## Cullin-2 (CUL2), Homo sapiens (entries 1 to 278 of 835)

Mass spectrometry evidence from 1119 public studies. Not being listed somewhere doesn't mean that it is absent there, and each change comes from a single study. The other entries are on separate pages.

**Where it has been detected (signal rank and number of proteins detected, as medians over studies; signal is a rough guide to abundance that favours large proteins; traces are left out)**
ovarian clear cell carcinoma cells	no. 270 of 6100 (1 study)
renal proximal tubular epithelial cells (Homo sapiens with BK polyomavirus)	no. 330 of 7500 (1 study)
renal proximal tubular epithelial cells	no. 340 of 7500 (1 study)
placenta barrier model	no. 340 of 7000 (1 study)
urothelial tumoroids	no. 250 of 3800 (1 study)
Huh7 cells (Homo sapiens with SARS coronavirus)	no. 450 of 6500 (1 study)
urothelial tumor cells	no. 340 of 3700 (1 study)
Hep3B2.1-7 cells	no. 520 of 6600 (1 study)
Huh7 cells (Homo sapiens with MERS coronavirus)	no. 530 of 6900 (1 study)
LM2 cells	no. 550 of 7400 (1 study)
mammary epithelial and breast cancer cell lines	no. 430 of 4300 (1 study)
endothelial cells	no. 490 of 4300 (1 study)
293T cells (Homo sapiens with Severe acute respiratory syndrome coronavirus 2)	no. 660 of 7600 (1 study)
urothelial cells	no. 660 of 7500 (1 study)
NALM-6 cells	no. 700 of 8100 (1 study)
OCI-Ly1 cells	no. 700 of 7900 (1 study)
urothelial cells (Homo sapiens with BK polyomavirus)	no. 690 of 7500 (1 study)
PC-3 cells	no. 640 of 6400 (9 studies, middle half 480 to 920)
TEX cells	no. 670 of 6800 (1 study)
cervical squamous cell carcinoma cells	no. 660 of 6300 (1 study)
HaCaT cells (Homo sapiens with Human alphaherpesvirus 1)	no. 660 of 5800 (1 study)
GP2d cells	no. 710 of 6200 (1 study)
kidney tubular epithelial cells	no. 870 of 9200 (1 study)
MDA-MB-231-LM2 cells	no. 680 of 5600 (1 study)
giant cell tumor of bone cells	no. 790 of 7000 (1 study)
BT-549 cells	no. 730 of 5900 (4 studies, 640 to 2000)
iPSC-derived neuronal cells	no. 850 of 7600 (1 study)
HFE145 cells	no. 480 of 2400 (1 study)
osteoblasts	no. 840 of 7100 (1 study)
blood	no. 470 of 2200 (2 studies, 350 to 590)
osteosarcoma cells	no. 850 of 7100 (1 study)
K029A cells	no. 830 of 6600 (1 study)
iPSC-derived neural cells	no. 970 of 8300 (1 study)
organotypic epidermis	no. 880 of 6700 (1 study)
embryoid bodies	no. 920 of 7200 (1 study)
cancer cell lines	no. 930 of 6900 (2 studies, 760 to 1100)
cortical organoids	no. 780 of 4900 (4 studies, 580 to 2100)
fibroblasts (Homo sapiens with Murine respirovirus)	no. 950 of 7300 (1 study)
lentoid bodies	no. 1100 of 8700 (1 study)
GSC456 glioblastoma stem cells	no. 950 of 7000 (1 study)
mesangial cells	no. 940 of 6800 (1 study)
OVCAR-8 cells	no. 890 of 6000 (3 studies, 230 to 1600)
BT-20 cells	no. 900 of 6000 (2 studies, 840 to 950)
MRC-5 cells (Homo sapiens with Simian adenovirus Y25 with Severe acute respiratory syndrome coronavirus 2)	no. 900 of 5900 (1 study)
U1 cells (Homo sapiens with Human immunodeficiency virus 1)	no. 950 of 6400 (1 study)
midbrain organoids	no. 960 of 6300 (1 study)
bone marrow mesenchymal stem cells	no. 780 of 4000 (3 studies, 540 to 1000)
Flp-In 293 cells	no. 1100 of 7700 (1 study)
tumor pericytes	no. 930 of 5600 (1 study)
HFFF-TERT fibroblasts	no. 1000 of 6900 (2 studies)
HFFF-TERT fibroblasts (Homo sapiens with Vaccinia virus)	no. 1000 of 6900 (2 studies, 1000 to 1100)
PC-3 and PC-3M cells	no. 650 of 2600 (1 study)
iPSC-derived retinal pigment epithelium	no. 1100 of 7600 (1 study)
1BR3-hTERT cells	no. 1100 of 7400 (1 study)
NCI-H1568 cells	no. 1100 of 7200 (1 study)
cerebral thrombus	no. 290 of 530 (1 study)
MDA-MB-415 cells	no. 810 of 4000 (1 study)
HFFF-TERT fibroblasts (Homo sapiens with Human betaherpesvirus 5)	no. 1100 of 7000 (2 studies, 1000 to 1100)
bladder cancer cell lines	no. 920 of 4900 (1 study)
red blood cells	no. 380 of 840 (3 studies, 350 to 460)
TIG-3 cells	no. 1100 of 6700 (1 study)
prefrontal cortex	no. 950 of 5100 (2 studies, 860 to 1000)
premotor cortex	no. 810 of 3700 (1 study)
THP-1 macrophages (Homo sapiens with Vaccinia virus)	no. 1100 of 7200 (1 study)
SaOS-2 cells	no. 1100 of 7000 (1 study)
OV81.2 cells	no. 1200 of 7200 (1 study)
NCI-H2030 cells	no. 1000 of 5600 (2 studies, 1000 to 1100)
iPSC-derived endothelial cells	no. 1100 of 6700 (1 study)
COR-L24 cells	no. 1300 of 8500 (1 study)
H1792 cells	no. 750 of 2900 (1 study)
HPNE cells	no. 980 of 4900 (1 study)
low-grade serous ovarian cancer cells	no. 820 of 3400 (1 study)
UM-UC-3 cells	no. 1000 of 5200 (1 study)
DAOY cells	no. 1100 of 5900 (2 studies, 670 to 1500)
A549-hACE2 cells (Homo sapiens with Severe acute respiratory syndrome coronavirus 2)	no. 1200 of 6700 (1 study)
HFFF-TERT fibroblasts (Homo sapiens with human cytomegalovirus)	no. 1100 of 5800 (1 study)
NB1 cells	no. 1300 of 8300 (2 studies, 590 to 2100)
A549-hACE2 cells	no. 1200 of 6700 (1 study)
synovial membrane	no. 1200 of 7000 (1 study)
KM12L4a cells	no. 1100 of 5600 (1 study)
HFFF2 cells (Homo sapiens with Human betaherpesvirus 5)	no. 1200 of 6800 (1 study)
blood platelets	no. 860 of 3200 (3 studies, 480 to 1300)
293T cells	no. 1100 of 5400 (2 studies, 670 to 1600)
MDA-MB-231 cells	no. 1100 of 4700 (31 studies, middle half 820 to 2000)
fibroblasts (Homo sapiens with human cytomegalovirus)	no. 1200 of 6600 (1 study)
cultured adipocytes	no. 1200 of 6000 (1 study)
Ewing sarcoma xenograft tumors (Homo sapiens with Mus musculus)	no. 1200 of 5600 (1 study)
MEL202 R625G-DEG cells	no. 1400 of 7900 (1 study)
A549 cells (Homo sapiens with Simian adenovirus Y25 with Severe acute respiratory syndrome coronavirus 2)	no. 1200 of 6400 (1 study)
BLM cells	no. 1400 of 7700 (1 study)
trophoblast stem cells	no. 1100 of 5200 (2 studies, 800 to 1500)
HT-1080 cells	no. 1100 of 5000 (5 studies, 910 to 1500)
A673 cells	no. 1200 of 5900 (2 studies, 760 to 1700)
NCI-H929 cells	no. 1500 of 8500 (1 study)
iPSC-derived myoblasts	no. 1200 of 5700 (1 study)
WaGa cells (Homo sapiens with Merkel cell polyomavirus)	no. 1000 of 4200 (1 study)
prostate tumor orthograft (Homo sapiens with Mus musculus)	no. 860 of 3000 (1 study)
middle temporal gyrus	no. 900 of 3200 (1 study)
testis	no. 1200 of 5700 (1 study)
HLE-B3 cells	no. 1100 of 4600 (1 study)
T2 cells	no. 1100 of 4700 (1 study)
HUVEC	no. 1300 of 6300 (6 studies, 600 to 2700)
Flp-In T-REx 293 cells	no. 1500 of 8300 (1 study)
dermal microvascular endothelial cells	no. 1300 of 6700 (2 studies, 960 to 1700)
MO3.13 cells	no. 900 of 3200 (1 study)
cancer-associated fibroblasts	no. 1300 of 6700 (2 studies, 830 to 1800)
RKO cells	no. 1200 of 5600 (8 studies, middle half 910 to 1500)
NCI-H660 cells	no. 1600 of 9500 (1 study)
MRC-5 cells	no. 1100 of 4700 (2 studies, 880 to 1400)
HEK293 Flp-In cells	no. 1500 of 8400 (1 study)
U2OS cells	no. 1200 of 5400 (17 studies, middle half 1100 to 1500)
foreskin fibroblasts	no. 1200 of 5100 (2 studies, 630 to 1700)
UT-7 cells	no. 1300 of 5900 (1 study)
LS1034 cells	no. 1500 of 7900 (1 study)
pancreatic stellate cells	no. 1100 of 4200 (1 study)
heart left ventricle	no. 1400 of 6800 (2 studies, 1000 to 1700)
naive pluripotent stem cells	no. 1100 of 4300 (1 study)
iPSC-derived astrocytes (Homo sapiens with JC polyomavirus)	no. 1400 of 7600 (1 study)
pancreatic tumor	no. 1500 of 8200 (2 studies, 1200 to 1800)
sensorimotor cortex	no. 940 of 3200 (1 study)
CD4+CCR6+ T cells	no. 1200 of 5000 (1 study)
OECM-1 cells	no. 1400 of 6700 (1 study)
BxPC-3 cells	no. 970 of 3400 (2 studies)
CA1 region of hippocampus	no. 1200 of 5300 (1 study)
MCF7 and T47D cells	no. 1400 of 7400 (1 study)
SW1990 cells	no. 1400 of 7000 (1 study)
neurons	no. 1300 of 5800 (1 study)
mesenchymal stem cells	no. 1300 of 6300 (3 studies, 860 to 1600)
1321N1 cells	no. 1800 of 11000 (1 study)
BT-474 cells	no. 1300 of 5800 (4 studies, 690 to 2400)
PNT1A cells	no. 1200 of 5300 (1 study)
D283 Med cells	no. 1700 of 9600 (1 study)
trophectoderm-like cells	no. 1600 of 8600 (1 study)
GAMG cells	no. 1400 of 7000 (2 studies, 1100 to 1800)
JeKo-1 cells	no. 1300 of 5500 (1 study)
differentiated neural progenitor cells	no. 1300 of 5900 (1 study)
SET-2 cells	no. 1300 of 5900 (1 study)
QBI-293 cells	no. 1400 of 7000 (1 study)
cultured cancer cells	no. 1600 of 8300 (1 study)
LNCaP AI cells	no. 1400 of 6700 (1 study)
U-87 MG cells	no. 1300 of 5200 (4 studies, 1200 to 1900)
urinary bladder	no. 1200 of 4600 (1 study)
SCC13 cells	no. 1200 of 4400 (1 study)
fibroblasts (Homo sapiens with Human betaherpesvirus 5)	no. 1500 of 6900 (1 study)
A549 cells (Homo sapiens with Human adenovirus C serotype 5)	no. 1300 of 5600 (1 study)
T47D cells	no. 1200 of 4800 (7 studies, 950 to 2300)
temporal cortex	no. 1200 of 4800 (2 studies, 1100 to 1400)
MKL-1 cells (Homo sapiens with Merkel cell polyomavirus)	no. 1100 of 3900 (1 study)
MDA-MB-468 cells	no. 1300 of 5600 (5 studies, 1200 to 1900)
hippocampus	no. 1200 of 4200 (3 studies, 1100 to 2200)
OKF6/TERT1 cells	no. 1100 of 4100 (1 study)
KBM-7 cells	no. 1600 of 7500 (1 study)
double-positive cells	no. 1400 of 5800 (1 study)
hESC-derived organoids	no. 1500 of 7200 (1 study)
MFM223 and MDA-MB-231 cells	no. 1500 of 6900 (1 study)
pancreatic neuroendocrine neoplasm	no. 1500 of 7000 (1 study)
KM12SM cells	no. 1500 of 6700 (1 study)
HPAF-II cells	no. 1300 of 4900 (1 study)
N/TERT keratinocytes	no. 1200 of 4700 (1 study)
entorhinal cortex	no. 1300 of 4800 (1 study)
lens	no. 540 of 880 (2 studies, 510 to 570)
EA.hy926 cells	no. 1600 of 7900 (2 studies, 1500 to 1800)
MOLT-4 cells	no. 1400 of 5600 (2 studies, 1000 to 1700)
ARPE-19 cells	no. 1500 of 6600 (2 studies, 950 to 2000)
limbal epithelial stem cells	no. 1200 of 4100 (1 study)
meibomian gland carcinoma cells	no. 1100 of 3800 (1 study)
HFFF2 cells	no. 1500 of 6700 (1 study)
A-498 cells	no. 1300 of 5300 (2 studies, 1200 to 1500)
iPSC-derived cardioids	no. 1300 of 4600 (1 study)
luminal progenitor cells	no. 1400 of 5800 (1 study)
pleura	no. 1400 of 5500 (1 study)
liver sinusoidal endothelial cells	no. 1500 of 6800 (1 study)
SKOV3-IP1 cells	no. 1500 of 6300 (1 study)
Caco-2 cells (Homo sapiens with Severe acute respiratory syndrome coronavirus 2)	no. 1300 of 5100 (4 studies, 1200 to 2500)
LNCaP-abl cells	no. 810 of 1900 (1 study)
HEL92.1.7 cells	no. 1400 of 5800 (1 study)
internal thoracic artery endothelial cells	no. 1000 of 3000 (1 study)
H4 neuroglioma cells	no. 1100 of 3500 (1 study)
valve interstitial cells	no. 1600 of 7600 (1 study)
CHME3 cells	no. 1200 of 3800 (1 study)
22Rv1 cells	no. 1500 of 6000 (5 studies, 1200 to 2900)
SK-MEL-28 cells	no. 2000 of 11000 (1 study)
cerebral cortex	no. 1400 of 5500 (5 studies, 1000 to 2100)
low-density neutrophils	no. 1100 of 3200 (1 study)
hTERT RPE-1 cells	no. 1600 of 7100 (3 studies, 890 to 1700)
LM3 cells	no. 1400 of 5300 (1 study)
JHOC-5 cells	no. 1600 of 6900 (2 studies, 1400 to 1800)
HAP1 cells	no. 1600 of 7100 (11 studies, middle half 1300 to 2200)
reticulocytes	no. 660 of 1200 (1 study)
Jurkat cells	no. 1500 of 6200 (17 studies, middle half 1300 to 1900)
Ishikawa cells	no. 1400 of 5400 (2 studies, 1100 to 1800)
LS180 cells	no. 2000 of 11000 (1 study)
fibroblasts	no. 1600 of 6800 (5 studies, 940 to 2900)
retinal pigment epithelium	no. 1700 of 7100 (1 study)
SNU-423 cells	no. 1600 of 6600 (1 study)
PeTa cells	no. 1200 of 3700 (1 study)
lung	no. 1500 of 5800 (5 studies, 1300 to 2600)
MAST109 cells	no. 1800 of 8700 (1 study)
kidney cortex	no. 1600 of 6200 (1 study)
frontal cortex	no. 1200 of 3900 (4 studies, 1100 to 2000)
aortic endothelial cells	no. 1600 of 6100 (2 studies, 1100 to 2000)
MEG-01 cells	no. 1700 of 7300 (2 studies)
KURAMOCHI cells	no. 1400 of 5100 (1 study)
induced pluripotent stem cells	no. 1700 of 7500 (16 studies, middle half 1600 to 2400)
lymphoblastoid cells	no. 1200 of 3600 (2 studies, 540 to 1900)
CD34+ hematopoietic stem/progenitor cells	no. 1700 of 7000 (1 study)
HCCLM3 cells	no. 1500 of 5800 (1 study)
KYSE-270 cells	no. 1800 of 8300 (1 study)
peripheral blood mononuclear cells	no. 1600 of 6100 (4 studies, 1200 to 3000)
Hs 578T cells	no. 1500 of 5600 (2 studies, 660 to 2400)
Expi293F cells	no. 1200 of 3400 (1 study)
MM.1S cells	no. 1500 of 5600 (8 studies, middle half 1300 to 1700)
THP-1 cells (Homo sapiens with Semliki Forest virus)	no. 1400 of 4900 (1 study)
WPMY-1 cells	no. 1100 of 3100 (1 study)
lymphoma cell lines	no. 1900 of 9100 (1 study)
HEK293 cells	no. 1600 of 6000 (44 studies, middle half 1100 to 2000)
colorectal cancer organoids	no. 1600 of 6300 (2 studies, 1200 to 2000)
BJ-5ta cells	no. 1600 of 6400 (1 study)
AC16 cells	no. 1600 of 6500 (2 studies, 1300 to 2000)
dermal fibroblasts	no. 1500 of 5700 (9 studies, middle half 1300 to 2100)
SUM159PT cells	no. 1500 of 5600 (5 studies, 910 to 2200)
myoblasts (Homo sapiens with Zika virus)	no. 1200 of 3300 (1 study)
umbilical vein endothelial cells	no. 1500 of 5600 (4 studies, 1300 to 1900)
naive T cells	no. 1500 of 5400 (1 study)
SK-MEL-147 cells	no. 1800 of 8000 (1 study)
Mast97 cells	no. 1900 of 8700 (1 study)
Calu-3 cells (Homo sapiens with Severe acute respiratory syndrome coronavirus 2)	no. 1800 of 7400 (4 studies, 1000 to 2300)
A431 cells	no. 1800 of 7900 (3 studies, 1500 to 2700)
cultured breast cell line	no. 1700 of 6900 (1 study)
T-ALL cells	no. 1800 of 7500 (1 study)
MIA PaCa-2 cells	no. 1600 of 6100 (8 studies, middle half 1200 to 2500)
A549-ACE2 cells	no. 1600 of 5700 (3 studies, 1000 to 2800)
Huh7 cells (Homo sapiens with Severe acute respiratory syndrome coronavirus 2)	no. 1600 of 5900 (2 studies, 500 to 2700)
A549-ACE2 cells (Homo sapiens with Severe acute respiratory syndrome coronavirus 2)	no. 1600 of 5700 (3 studies, 1000 to 3000)
RPE1 cells	no. 1400 of 4600 (3 studies, 1100 to 1500)
HaCaT cells	no. 1600 of 5800 (5 studies, 630 to 2400)
iPSC-derived microglia	no. 1700 of 6700 (2 studies, 1300 to 2100)
memory T cells	no. 1600 of 5500 (1 study)
SK-BR-3 cells	no. 1400 of 4400 (2 studies, 970 to 1800)
T-REx-293 cells	no. 1800 of 7100 (2 studies, 1300 to 2200)
BJ fibroblasts	no. 1000 of 2500 (1 study)
platelets	no. 1200 of 3300 (6 studies, 930 to 1800)
TT cells	no. 1900 of 8100 (1 study)
ES-2 cells	no. 1500 of 4800 (1 study)
triple-negative breast cancer cells	no. 1000 of 2300 (1 study)
bronchial epithelial cells (Homo sapiens with Severe acute respiratory syndrome coronavirus 2)	no. 1600 of 5400 (1 study)
neural stem cells	no. 1900 of 8400 (2 studies, 1900 to 2000)
SK-OV-3 cells	no. 1500 of 4800 (3 studies, 1400 to 2100)
K562 cells	no. 1700 of 6100 (21 studies, middle half 910 to 2100)
brain endothelial cells	no. 2000 of 8500 (1 study)
MCF10A cells	no. 1800 of 6800 (6 studies, 970 to 3400)
hippocampal graft (Homo sapiens with Mus musculus)	no. 1900 of 7600 (1 study)
LPS141 cells	no. 1800 of 6600 (1 study)
Capan-2 cells	no. 1500 of 4900 (1 study)
KM12C cells	no. 1800 of 6800 (1 study)
HFF-1 cells (Homo sapiens with Human betaherpesvirus 5)	no. 1500 of 5100 (1 study)
LNCaP cells	no. 1700 of 6000 (7 studies, 740 to 2100)
Caki-1 cells	no. 1300 of 3400 (1 study)
MKN45 cells	no. 1100 of 2400 (1 study)
induced neurons	no. 1700 of 5900 (5 studies, 1400 to 2100)
KG-1 cells	no. 1700 of 6000 (1 study)
kidney endothelial cells	no. 2000 of 8500 (1 study)
SK-N-BE(2) cells	no. 1800 of 6600 (2 studies, 1700 to 1800)
ovarian tumor	no. 1900 of 7300 (3 studies, 1800 to 2100)
imBMEP-A cells	no. 1300 of 3500 (1 study)
glioma stem cells	no. 1800 of 7000 (3 studies, 720 to 2900)
KCNR cells	no. 2000 of 8700 (1 study)
Kasumi-1 cells	no. 1500 of 4500 (3 studies, 820 to 1500)
C-28/I2 cells	no. 1400 of 3800 (1 study)
Ramos cells	no. 1500 of 4500 (5 studies, 1100 to 2000)
microglia	no. 1900 of 7200 (1 study)
HUVEC-CS cells	no. 1700 of 5900 (1 study)
placenta	no. 890 of 1600 (1 study)
SIG-M5 cells	no. 1700 of 5800 (1 study)
OVSAHO cells	no. 1600 of 5000 (1 study)
OPM-2 cells	no. 2000 of 8100 (1 study)
KM12 cells	no. 1700 of 5500 (2 studies, 530 to 2800)
THP-1 macrophages	no. 1600 of 4800 (8 studies, middle half 1100 to 1700)